Proteins from whole Drosophila melanogaster lysate captured by double-stranded versus single-stranded ISD DNA

Lysates of whole adult fruit flies were incubated with beads carrying biotinylated interferon-stimulatory DNA (ISD), a short double-stranded DNA that triggers cytosolic DNA sensing in mammalian cells. Bound proteins were identified by mass spectrometry and compared with those captured by the single-stranded form of the same sequence. This highlights proteins that favour a DNA duplex over single strands.

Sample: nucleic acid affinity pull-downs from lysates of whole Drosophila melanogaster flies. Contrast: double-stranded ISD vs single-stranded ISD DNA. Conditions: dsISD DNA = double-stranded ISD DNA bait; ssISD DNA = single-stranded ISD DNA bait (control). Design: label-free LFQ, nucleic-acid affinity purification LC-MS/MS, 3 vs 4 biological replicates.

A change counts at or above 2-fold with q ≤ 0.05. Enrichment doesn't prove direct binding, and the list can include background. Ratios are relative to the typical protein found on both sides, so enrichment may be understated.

Of 892 proteins tested, 27 were enriched.

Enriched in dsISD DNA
* Top1 (DNA topoisomerase 1) [P30189]  660-fold, 3/3 agree
* Rrp1 (Recombination repair protein 1) [P27864]  400-fold, 3/3 agree
* bic (Transcription factor BTF3) [Q7KM15]  12-fold, 3/3 agree
* WRNexo (3'-5' exonuclease) [Q9VE86]  12-fold, 3/3 agree
* Gnf1 (Replication factor C subunit 1) [P35600]  9.4-fold, 3/3 agree
* Fkbp39 (39 kDa FK506-binding nuclear protein) [P54397]  8.3-fold, 3/3 agree
* Cf2 (Chorion transcription factor Cf2) [P20385]  7.8-fold, 3/3 agree
* Polr3B (DNA-directed RNA polymerase III subunit RPC2) [P25167]  5.6-fold, 3/3 agree
* eIF3d1 (Eukaryotic translation initiation factor 3 subunit D-1) [Q9VCK0]  5.5-fold, 3/3 agree
* PolG1 (DNA polymerase subunit gamma-1, mitochondrial) [Q27607]  5.3-fold, 3/3 agree
* Nop60B (H/ACA ribonucleoprotein complex subunit 4) [O44081]  4.9-fold, 3/3 agree
* His4 (Histone H4) [P84040]  4.7-fold, 3/3 agree
* Tmem214 (AT01533p) [Q9VKM7]  4.3-fold, 3/3 agree
* His3 (Histone H3) [P02299]  4.1-fold, 3/3 agree
* RpL22 (Large ribosomal subunit protein eL22) [P50887]  2.7-fold, 3/3 agree
* sun (Protein stunted) [Q9VXN2]  2.1-fold, 3/3 agree
* vig2 (Vig2, isoform B) [Q9VBX3]  2-fold, 3/3 agree

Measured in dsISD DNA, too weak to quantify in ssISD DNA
* Tlk (non-specific serine/threonine protein kinase) [B7Z126]  3/3 replicates
* Nopp140 (Nopp140, isoform E) [M9PFZ1]  3/3 replicates
* Top2 (DNA topoisomerase 2) [P15348]  3/3 replicates
* Dmel\CG11858 (Peptidyl-prolyl cis-trans isomerase) [Q9VBU4]  3/3 replicates
* indra (Zinc finger protein indra) [Q8IRH5]  3/3 replicates
* Mef2 (Myocyte-specific enhancer factor 2) [P40791]  3/3 replicates
* mRpL40 (Large ribosomal subunit protein mL40) [Q9VGP7]  3/3 replicates
* CG17931 (Putative SERF-like protein) [Q9VEW2]  3/3 replicates
* Polr3F (DNA-directed RNA polymerase III subunit RPC6) [Q9VD25]  3/3 replicates
* Dmel\CG12075 (LP09875p) [Q9W3B8]  3/3 replicates

The enriched proteins are largely DNA-handling factors: DNA topoisomerases 1 and 2, the repair nuclease Rrp1, a WRN-like 3'-5' exonuclease, replication factor C subunit 1, mitochondrial DNA polymerase gamma, histones H3 and H4, and sequence-specific transcription factors such as Cf2 and Mef2. Because the lysate comes from whole animals, it mixes many tissues.